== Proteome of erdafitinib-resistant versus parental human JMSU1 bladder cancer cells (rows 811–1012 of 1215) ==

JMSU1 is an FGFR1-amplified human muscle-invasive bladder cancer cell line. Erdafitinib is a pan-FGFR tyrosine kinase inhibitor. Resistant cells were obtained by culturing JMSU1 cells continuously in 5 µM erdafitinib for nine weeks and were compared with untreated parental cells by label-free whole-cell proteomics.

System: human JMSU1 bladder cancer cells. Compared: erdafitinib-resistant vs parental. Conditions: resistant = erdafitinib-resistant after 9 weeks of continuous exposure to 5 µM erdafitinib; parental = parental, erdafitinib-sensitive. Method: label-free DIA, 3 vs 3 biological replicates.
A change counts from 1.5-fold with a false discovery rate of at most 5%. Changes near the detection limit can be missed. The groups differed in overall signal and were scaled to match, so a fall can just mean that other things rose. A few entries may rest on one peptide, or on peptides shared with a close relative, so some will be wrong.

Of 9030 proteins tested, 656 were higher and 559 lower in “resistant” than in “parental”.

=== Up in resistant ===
Cytochrome c oxidase subunit 5B, mitochondrial (COX5B) [P10606]: 1.8×, q=0.003; Cordon-bleu protein-like 1 (COBLL1) [Q53SF7]: 1.8×, q=0.0006; GDP-fucose transporter 1 (SLC35C1) [Q96A29]: 1.8×, q=0.01; Myb/SANT-like DNA-binding domain-containing protein 3 (MSANTD3) [Q96H12]: 1.8×, q=0.02; Shugoshin 2 (SGO2) [Q562F6]: 1.8×, q=0.01; SUMO-specific isopeptidase USPL1 (USPL1) [Q5W0Q7]: 1.8×, q=0.002; TGF-beta-activated kinase 1 and MAP3K7-binding protein 3 (TAB3) [Q8N5C8]: 1.7×, q=0.01; Protein NATD1 (NATD1) [Q8N6N6]: 1.7×, q=0.03; Zinc finger MYM-type protein 6 (ZMYM6) [O95789]: 1.7×, q=0.03; Gelsolin (GSN) [P06396]: 1.7×, q=0.002; AT-rich interactive domain-containing protein 5B (ARID5B) [Q14865]: 1.7×, q=0.008; Monoglyceride lipase (MGLL) [Q99685]: 1.7×, q=0.003; Protein LLP homolog (LLPH) [Q9BRT6]: 1.7×, q=0.007; Short transient receptor potential channel 4-associated protein (TRPC4AP) [Q8TEL6]: 1.7×, q=0.002; Filamin-binding LIM protein 1 (FBLIM1) [Q8WUP2]: 1.7×, q=0.005; BTB/POZ domain-containing protein KCTD5 (KCTD5) [Q9NXV2]: 1.7×, q=0.02; Fatty acyl-CoA reductase 2 (FAR2) [Q96K12]: 1.7×, q=0.006; Ran-binding protein 6 (RANBP6) [O60518]: 1.7×, q=0.002; Mucosa-associated lymphoid tissue lymphoma translocation protein 1 (MALT1) [Q9UDY8]: 1.7×, q=0.009; Large ribosomal subunit protein eL28 (RPL28) [P46779]: 1.7×, q=0.03; Histone acetyltransferase KAT2B (KAT2B) [Q92831]: 1.7×, q=0.02; Cytohesin-2 (CYTH2) [Q99418]: 1.7×, q=0.02; Striatin-interacting protein 2 (STRIP2) [Q9ULQ0]: 1.7×, q=0.009; Schlafen family member 5 (SLFN5) [Q08AF3]: 1.7×, q=0.002; Katanin p60 ATPase-containing subunit A1 (KATNA1) [O75449]: 1.7×, q=0.003; Charged multivesicular body protein 2b (CHMP2B) [Q9UQN3]: 1.7×, q=0.02; DnaJ homolog subfamily C member 5 (DNAJC5) [Q9H3Z4]: 1.7×, q=0.03; Poly(rC)-binding protein 4 (PCBP4) [P57723]: 1.7×, q=0.004.
Serine/threonine-protein kinase/endoribonuclease IRE1 (ERN1) [O75460]: 1.7×, q=0.01; Mitochondrial import inner membrane translocase subunit Tim8 B (TIMM8B) [Q9Y5J9]: 1.7×, q=0.004; Tripartite motif-containing protein 16 (TRIM16) [O95361]: 1.7×, q=0.03; Ataxin-1 (ATXN1) [P54253]: 1.7×, q=0.003; Hexokinase-2 (HK2) [P52789]: 1.7×, q=0.001; Roundabout homolog 3 (ROBO3) [Q96MS0]: 1.7×, q=0.01; Protein AF1q (MLLT11) [Q13015]: 1.7×, q=0.05; Putative ATP-dependent DNA helicase DDX12 (DDX12P) [Q92771]: 1.7×, q=0.006; Ribosome quality control complex subunit TCF25 (TCF25) [Q9BQ70]: 1.7×, q=0.004; Pseudouridylate synthase PUS7L (PUS7L) [Q9H0K6]: 1.7×, q=0.001; Transcription cofactor vestigial-like protein 4 (VGLL4) [Q14135]: 1.7×, q=0.04; Oxysterol-binding protein 2 (OSBP2) [Q969R2]: 1.7×, q=0.02; Protein ecdysoneless homolog (ECD) [O95905]: 1.7×, q=0.003; Forkhead box protein G1 (FOXG1) [P55316]: 1.7×, q=0.02; [F-actin]-monooxygenase MICAL1 (MICAL1) [Q8TDZ2]: 1.7×, q=0.007; Histamine H1 receptor (HRH1) [P35367]: 1.7×, q=0.01; TNFAIP3-interacting protein 1 (TNIP1) [Q15025]: 1.7×, q=0.006; NADH dehydrogenase [ubiquinone] 1 beta subcomplex subunit 1 (NDUFB1) [O75438]: 1.7×, q=0.01; Transcription initiation factor TFIID subunit 10 (TAF10) [Q12962]: 1.7×, q=0.02; Homeobox protein Hox-D13 (HOXD13) [P35453]: 1.7×, q=0.02; Transmembrane protein 242 (TMEM242) [Q9NWH2]: 1.7×, q=0.02; Nuclear prelamin A recognition factor (NARF) [Q9UHQ1]: 1.7×, q=0.02; E3 ubiquitin-protein ligase SMURF1 (SMURF1) [Q9HCE7]: 1.7×, q=0.01; Melanoma-associated antigen 6 (MAGEA6) [P43360]: 1.7×, q=0.05; WASP homolog-associated protein with actin, membranes and microtubules (WHAMM) [Q8TF30]: 1.7×, q=0.01; Microtubule-associated protein 2 (MAP2) [P11137]: 1.7×, q=0.01; Ribitol-5-phosphate xylosyltransferase 1 (RXYLT1) [Q9Y2B1]: 1.7×, q=0.04; Antigen peptide transporter 2 (TAP2) [Q03519]: 1.7×, q=0.002.
ATP synthase F(0) complex subunit e, mitochondrial (ATP5ME) [P56385]: 1.7×, q=0.004; Sphingomyelin phosphodiesterase 2 (SMPD2) [O60906]: 1.7×, q=0.02; Ankyrin repeat domain-containing protein 39 (ANKRD39) [Q53RE8]: 1.7×, q=0.01; Transcription factor IIIB 50 kDa subunit (BRF2) [Q9HAW0]: 1.7×, q=0.007; Metallothionein-2 (MT2A) [P02795]: 1.7×, q=0.04; Uncharacterized protein C15orf39 (C15orf39) [Q6ZRI6]: 1.7×, q=0.02; Choline-phosphate cytidylyltransferase A (PCYT1A) [P49585]: 1.7×, q=0.006; Solute carrier family 12 member 7 (SLC12A7) [Q9Y666]: 1.7×, q=0.002; Mixed lineage kinase domain-like protein (MLKL) [Q8NB16]: 1.7×, q=0.001; MARCKS-related protein (MARCKSL1) [P49006]: 1.7×, q=0.02; UAP56-interacting factor (FYTTD1) [Q96QD9]: 1.7×, q=0.002; TBC1 domain family member 2B (TBC1D2B) [Q9UPU7]: 1.7×, q=0.02; Protein AHNAK2 (AHNAK2) [Q8IVF2]: 1.7×, q=0.002; Cell division control protein 6 homolog (CDC6) [Q99741]: 1.7×, q=0.01; Protein mono-ADP-ribosyltransferase PARP4 (PARP4) [Q9UKK3]: 1.7×, q=0.002; Protein bicaudal D homolog 1 (BICD1) [Q96G01]: 1.7×, q=0.01; Microcephalin (MCPH1) [Q8NEM0]: 1.6×, q=0.002; Solute carrier family 25 member 16 (SLC25A16) [P16260]: 1.6×, q=0.007; Nuclear receptor-interacting protein 3 (NRIP3) [Q9NQ35]: 1.6×, q=0.02; WD repeat-containing protein 25 (WDR25) [Q64LD2]: 1.6×, q=0.01; CBY1-interacting BAR domain-containing protein 1 (CIBAR1) [A1XBS5]: 1.6×, q=0.01; E3 ubiquitin-protein ligase SH3RF1 (SH3RF1) [Q7Z6J0]: 1.6×, q=0.002; Adenosine 5'-monophosphoramidase HINT3 (HINT3) [Q9NQE9]: 1.6×, q=0.02; Sestrin-2 (SESN2) [P58004]: 1.6×, q=0.007; E3 ubiquitin-protein ligase TRIM37 (TRIM37) [O94972]: 1.6×, q=0.03; Voltage-dependent L-type calcium channel subunit beta-3 (CACNB3) [P54284]: 1.6×, q=0.03; Rho-related GTP-binding protein RhoC (RHOC) [P08134]: 1.6×, q=0.004; GREB1-like protein (GREB1L) [Q9C091]: 1.6×, q=0.003.
GTP cyclohydrolase 1 (GCH1) [P30793]: 1.6×, q=0.03; Tetratricopeptide repeat protein 19, mitochondrial (TTC19) [Q6DKK2]: 1.6×, q=0.03; ATP-dependent RNA helicase DDX24 (DDX24) [Q9GZR7]: 1.6×, q=0.003; Ubiquitin-like FUBI-ribosomal protein eS30 fusion protein (FAU) [P62861]: 1.6×, q=0.05; Peroxiredoxin-like 2C (PRXL2C) [Q7RTV5]: 1.6×, q=0.02; Early endosome antigen 1 (EEA1) [Q15075]: 1.6×, q=0.003; Disks large-associated protein 4 (DLGAP4) [Q9Y2H0]: 1.6×, q=0.005; Cysteine-rich hydrophobic domain-containing protein 2 (CHIC2) [Q9UKJ5]: 1.6×, q=0.003; Protein NCBP2AS2 (NCBP2AS2) [Q69YL0]: 1.6×, q=0.009; Sphingosine-1-phosphate phosphatase 1 (SGPP1) [Q9BX95]: 1.6×, q=0.009; Interleukin-1 receptor-associated kinase 4 (IRAK4) [Q9NWZ3]: 1.6×, q=0.003; Coiled-coil domain-containing protein 85B (CCDC85B) [Q15834]: 1.6×, q=0.008; Uridine-cytidine kinase 1 (UCK1) [Q9HA47]: 1.6×, q=0.01; Induced myeloid leukemia cell differentiation protein Mcl-1 (MCL1) [Q07820]: 1.6×, q=0.006; Mitochondrial intermembrane space import and assembly protein 40 (CHCHD4) [Q8N4Q1]: 1.6×, q=0.004; Ubiquitin-conjugating enzyme E2 C (UBE2C) [O00762]: 1.6×, q=0.005; Maestro heat-like repeat-containing protein family member 1 (MROH1) [Q8NDA8]: 1.6×, q=0.005.

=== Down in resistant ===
UPF0696 protein C11orf68 (C11orf68) [Q9H3H3]: 1.6×, q=0.01; Fibronectin type III and SPRY domain-containing protein 1 (FSD1) [Q9BTV5]: 1.6×, q=0.002; RecQ-mediated genome instability protein 2 (RMI2) [Q96E14]: 1.6×, q=0.04; Neurofibromin (NF1) [P21359]: 1.6×, q=0.003; Syndecan-1 (SDC1) [P18827]: 1.6×, q=0.01; Fumarylacetoacetase (FAH) [P16930]: 1.6×, q=0.02; Thymidylate kinase (DTYMK) [P23919]: 1.6×, q=0.01; Exportin-1 (XPO1) [O14980]: 1.6×, q=0.005; Protein DOP1B (DOP1B) [Q9Y3R5]: 1.6×, q=0.001; VWFA and cache domain-containing protein 1 (CACHD1) [Q5VU97]: 1.6×, q=0.005; Interleukin-6 receptor subunit beta (IL6ST) [P40189]: 1.6×, q=0.003; Spectrin beta chain, non-erythrocytic 1 (SPTBN1) [Q01082]: 1.6×, q=0.001; ATP-citrate synthase (ACLY) [P53396]: 1.6×, q=0.006; Erbin (ERBIN) [Q96RT1]: 1.6×, q=0.003; Endoplasmic reticulum protein SC65 (P3H4) [Q92791]: 1.6×, q=0.002; Coiled-coil domain-containing protein 25 (CCDC25) [Q86WR0]: 1.6×, q=0.009; Na(+)/H(+) exchange regulatory cofactor NHE-RF1 (NHERF1) [O14745]: 1.6×, q=0.009; Exostosin-like 2 (EXTL2) [Q9UBQ6]: 1.6×, q=0.004; Fatty acid synthase (FASN) [P49327]: 1.6×, q=0.005; Ubiquitin conjugation factor E4 B (UBE4B) [O95155]: 1.6×, q=0.002; Diphosphomevalonate decarboxylase (MVD) [P53602]: 1.6×, q=0.002.
Triokinase/FMN cyclase (TKFC) [Q3LXA3]: 1.6×, q=0.01; Ubiquitin carboxyl-terminal hydrolase 48 (USP48) [Q86UV5]: 1.6×, q=0.004; Prolyl 3-hydroxylase 1 (P3H1) [Q32P28]: 1.6×, q=0.004; Peroxisomal leader peptide-processing protease (TYSND1) [Q2T9J0]: 1.6×, q=0.04; FGGY carbohydrate kinase domain-containing protein (FGGY) [Q96C11]: 1.6×, q=0.03; Growth factor receptor-bound protein 2 (GRB2) [P62993]: 1.6×, q=0.01; Chloride intracellular channel protein 4 (CLIC4) [Q9Y696]: 1.6×, q=0.004; Receptor tyrosine-protein kinase erbB-2 (ERBB2) [P04626]: 1.6×, q=0.01; RNA/RNP complex-1-interacting phosphatase (DUSP11) [O75319]: 1.6×, q=0.03; GDP-fucose protein O-fucosyltransferase 4 (FUT11) [Q495W5]: 1.6×, q=0.03; Torsin-3A (TOR3A) [Q9H497]: 1.6×, q=0.02; Transmembrane protein 248 (TMEM248) [Q9NWD8]: 1.6×, q=0.02; Roundabout homolog 1 (ROBO1) [Q9Y6N7]: 1.6×, q=0.005; S1 RNA-binding domain-containing protein 1 (SRBD1) [Q8N5C6]: 1.6×, q=0.002; Metal transporter CNNM3 (CNNM3) [Q8NE01]: 1.6×, q=0.008; Immunoglobulin superfamily member 1 (IGSF1) [Q8N6C5]: 1.6×, q=0.04; Kin of IRRE-like protein 1 (KIRREL1) [Q96J84]: 1.6×, q=0.002; Transducin-like enhancer protein 4 (TLE4) [Q04727]: 1.6×, q=0.008; Lamin-B1 (LMNB1) [P20700]: 1.6×, q=0.004; Protein kinase C alpha type (PRKCA) [P17252]: 1.6×, q=0.004; Cytochrome P450 2S1 (CYP2S1) [Q96SQ9]: 1.6×, q=0.006.
Neuropilin-2 (NRP2) [O60462]: 1.6×, q=0.005; Protein arginine N-methyltransferase 3 (PRMT3) [O60678]: 1.6×, q=0.008; Interferon-induced protein with tetratricopeptide repeats 5 (IFIT5) [Q13325]: 1.6×, q=0.03; FHF complex subunit HOOK interacting protein 2A (FHIP2A) [Q5W0V3]: 1.6×, q=0.006; Bifunctional coenzyme A synthase (COASY) [Q13057]: 1.6×, q=0.009; Nuclear factor 1 X-type (NFIX) [Q14938]: 1.6×, q=0.01; PDZ and LIM domain protein 2 (PDLIM2) [Q96JY6]: 1.6×, q=0.01; ORM1-like protein 3 (ORMDL3) [Q8N138]: 1.6×, q=0.04; E3 ubiquitin-protein ligase ZNRF1 (ZNRF1) [Q8ND25]: 1.6×, q=0.02; Inhibitor of Bruton tyrosine kinase (IBTK) [Q9P2D0]: 1.6×, q=0.005; Tudor and KH domain-containing protein (TDRKH) [Q9Y2W6]: 1.6×, q=0.003; Epoxide hydrolase 1 (EPHX1) [P07099]: 1.6×, q=0.006; Cysteine-rich DPF motif domain-containing protein 1 (CDPF1) [Q6NVV7]: 1.6×, q=0.05; Lysosomal-trafficking regulator (LYST) [Q99698]: 1.6×, q=0.03; Integrin alpha-V (ITGAV) [P06756]: 1.6×, q=0.002; DNA fragmentation factor subunit alpha (DFFA) [O00273]: 1.6×, q=0.007; Laminin subunit beta-1 (LAMB1) [P07942]: 1.6×, q=0.003; Scavenger receptor class B member 1 (SCARB1) [Q8WTV0]: 1.6×, q=0.007; Alpha/beta hydrolase domain-containing protein 17B (ABHD17B) [Q5VST6]: 1.6×, q=0.02; Schlafen family member 13 (SLFN13) [Q68D06]: 1.6×, q=0.01; Ephrin type-A receptor 2 (EPHA2) [P29317]: 1.6×, q=0.009.
E3 ubiquitin-protein ligase Praja-2 (PJA2) [O43164]: 1.6×, q=0.04; Thy-1 membrane glycoprotein (THY1) [P04216]: 1.6×, q=0.03; Integrin alpha-4 (ITGA4) [P13612]: 1.6×, q=0.002; Cyclic AMP-dependent transcription factor ATF-3 (ATF3) [P18847]: 1.6×, q=0.04; Claudin-1 (CLDN1) [O95832]: 1.6×, q=0.03; Phosphoserine phosphatase (PSPH) [P78330]: 1.6×, q=0.04; Sphingomyelin synthase-related protein 1 (SAMD8) [Q96LT4]: 1.6×, q=0.04; Farnesyl pyrophosphate synthase (FDPS) [P14324]: 1.6×, q=0.005; Carboxyl-terminal PDZ ligand of neuronal nitric oxide synthase protein (NOS1AP) [O75052]: 1.6×, q=0.03; Collagen alpha-1(XVIII) chain (COL18A1) [P39060]: 1.6×, q=0.03; Intercellular adhesion molecule 1 (ICAM1) [P05362]: 1.6×, q=0.002; ATP synthase mitochondrial F1 complex assembly factor 1 (ATPAF1) [Q5TC12]: 1.6×, q=0.03; Heterochromatin protein 1-binding protein 3 (HP1BP3) [Q5SSJ5]: 1.6×, q=0.002; B-cell CLL/lymphoma 9 protein (BCL9) [O00512]: 1.6×, q=0.004; Melanoma-associated antigen 9 (MAGEA9) [P43362]: 1.6×, q=0.01; Transducin-like enhancer protein 1 (TLE1) [Q04724]: 1.6×, q=0.02; Transformer-2 protein homolog alpha (TRA2A) [Q13595]: 1.6×, q=0.02; E3 ubiquitin-protein ligase RNF146 (RNF146) [Q9NTX7]: 1.6×, q=0.02; Huntingtin (HTT) [P42858]: 1.6×, q=0.002; DNA dC->dU-editing enzyme APOBEC-3B (APOBEC3B) [Q9UH17]: 1.6×, q=0.01; BTB/POZ domain-containing protein KCTD18 (KCTD18) [Q6PI47]: 1.6×, q=0.02.
Serine/threonine-protein kinase pim-1 (PIM1) [P11309]: 1.6×, q=0.02; Shootin-1 (SHTN1) [A0MZ66]: 1.6×, q=0.005; Fibroblast growth factor receptor substrate 2 (FRS2) [Q8WU20]: 1.6×, q=0.05; Protein FAM3C (FAM3C) [Q92520]: 1.6×, q=0.02; Methyl-CpG-binding domain protein 3 (MBD3) [O95983]: 1.6×, q=0.007; Ubiquitin-conjugating enzyme E2 Z (UBE2Z) [Q9H832]: 1.6×, q=0.01; Probable bifunctional dTTP/UTP pyrophosphatase/methyltransferase protein (ASMTL) [O95671]: 1.6×, q=0.003; 60S ribosome subunit biogenesis protein NIP7 homolog (NIP7) [Q9Y221]: 1.6×, q=0.02; tRNA-splicing endonuclease subunit Sen34 (TSEN34) [Q9BSV6]: 1.6×, q=0.006; Toll-like receptor 3 (TLR3) [O15455]: 1.6×, q=0.01; Peptidyl-prolyl cis-trans isomerase FKBP10 (FKBP10) [Q96AY3]: 1.6×, q=0.005; Vitamin K-dependent gamma-carboxylase (GGCX) [P38435]: 1.6×, q=0.04; Amino acid transporter heavy chain SLC3A2 (SLC3A2) [P08195]: 1.6×, q=0.004; Long-chain fatty acid transport protein 1 (SLC27A1) [Q6PCB7]: 1.6×, q=0.01; ATP-binding cassette sub-family B member 6 (ABCB6) [Q9NP58]: 1.5×, q=0.01; Leucine-rich repeats and immunoglobulin-like domains protein 3 (LRIG3) [Q6UXM1]: 1.5×, q=0.01; Protein RCC2 (RCC2) [Q9P258]: 1.5×, q=0.02.